Title: LOC51035 (Uncharacterized protein), Homo sapiens

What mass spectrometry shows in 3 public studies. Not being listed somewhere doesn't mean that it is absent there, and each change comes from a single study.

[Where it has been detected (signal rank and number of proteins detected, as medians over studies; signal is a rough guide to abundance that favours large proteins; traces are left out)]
- T2 cells: #1500 of 4700 (1 study)
- coronary artery smooth muscle cells: #1600 of 3400 (1 study)
- neutrophils: #1500 of 2500 (1 study)